gamma-Glutamylisoleucine

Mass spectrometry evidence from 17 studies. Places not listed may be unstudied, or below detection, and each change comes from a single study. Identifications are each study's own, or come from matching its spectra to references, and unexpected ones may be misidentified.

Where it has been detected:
  blood serum (Homo sapiens): 5 studies
  blood plasma (Homo sapiens): 2 studies
  urine (Homo sapiens): 2 studies
  blood plasma (Mus musculus): 2 studies
  cultured cells (Synechococcus elongatus): 2 studies
  blood serum (Homo sapiens with Plasmodium falciparum): 1 study
  HT-1080 cells (Homo sapiens): 1 study
  cecal contents (Mus musculus): 1 study
  cecal contents (Mus musculus with Clostridioides difficile): 1 study
  blood (Mus musculus): 1 study
  feces (Mus musculus): 1 study
  macrophages (Mus musculus): 1 study
  blood plasma (Rattus norvegicus): 1 study
  hippocampus (Rattus norvegicus): 1 study
  gastrocnemius muscle (Rattus norvegicus): 1 study
  heart (Rattus norvegicus): 1 study
  kidney (Rattus norvegicus): 1 study
  lung (Rattus norvegicus): 1 study
  liver (Rattus norvegicus): 1 study
  brown adipose tissue (Rattus norvegicus): 1 study
  white adipose tissue (Rattus norvegicus): 1 study

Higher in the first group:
  human HT1080 fibrosarcoma cells; cystine deprivation vs complete medium: 8.8x (n=3)
  magnet-purified trophozoite-stage Plasmodium falciparum 3D7-infected human red blood cells; compound 25 vs DMSO: 1.6x (n=4)

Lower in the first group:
  cecal content of cefoperazone-treated adult C57BL/6 mice; 24 h after C. difficile challenge vs before challenge: 3x (n=7)
  cecal content of cefoperazone-treated adult C57BL/6 mice; 30 h after C. difficile challenge vs before challenge: 23x (n=7)